Bacillus subtilis Succinate dehydrogenase flavoprotein subunit (sdhA)

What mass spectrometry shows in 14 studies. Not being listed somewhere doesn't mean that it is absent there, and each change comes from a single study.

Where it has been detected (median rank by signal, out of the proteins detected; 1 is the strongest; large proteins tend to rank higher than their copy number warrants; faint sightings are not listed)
- pellicle biofilm [rank 56 of 2500 (1 study)]
- cultured cells [rank 130 of 1700 (8 studies, middle half 110 to 250)]
- spores [rank 410 of 1500 (2 studies, 150 to 670)]
- spores and germinating cells [rank 870 of 1500 (1 study)]

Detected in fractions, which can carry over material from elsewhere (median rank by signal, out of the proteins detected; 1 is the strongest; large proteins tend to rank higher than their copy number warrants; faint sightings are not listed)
- cultured cells, cytosol [rank 150 of 930 (2 studies, 91 to 200)]
- cultured cells, soluble fraction [rank 220 of 1700 (1 study)]

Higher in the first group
- Bacillus subtilis PY79 wild-type cells; 3% ethanol (60 min) vs untreated: 2.7-fold (n=3)
- Bacillus subtilis PY79 cells with clean deletion of rsbRA-rsbS and all other stressosome components; 3% ethanol (60 min) vs untreated, in stressosome deletion strain: 2.9-fold (n=3)
- Bacillus subtilis PY79 cells with stop codons in rsbRA and rsbS and deletion of other stressosome components; 3% ethanol (60 min) vs untreated, in rsbRA/rsbS stop-codon strain: 1.8-fold (n=3)
- Bacillus subtilis cultures grown in LB medium at 37 °C; 15 min at 54 °C vs before heat shock, wild type: 1.9-fold (n=3)
- Bacillus subtilis cultures grown in LB medium at 37 °C; 30 min at 54 °C vs before heat shock, wild type: 2.4-fold (n=3)
- Bacillus subtilis cultures grown in LB medium at 37 °C; 60 min at 54 °C vs before heat shock, wild type: 4-fold (n=3)
- Bacillus subtilis cultures grown in LB medium at 37 °C; 60 min at 54 °C vs before heat shock, ymcA deletion: 2.4-fold (n=3)
- Bacillus subtilis 168 cells grown in LB; transition phase vs late exponential phase, ymcA deletion: 2.8-fold (n=4)
- Bacillus subtilis 168 cells grown in LB; transition phase vs late exponential phase, (p)ppGpp0 mutant: 1.7-fold (n=4)
- Bacillus subtilis 168 cells grown in LB; transition phase vs late exponential phase, (p)ppGpp0 ymcA double mutant: 3.4-fold (n=4)

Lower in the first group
- Bacillus subtilis 168 cells grown in LB; ymcA deletion vs (p)ppGpp0 parent, late exponential phase: 2.8-fold (n=4)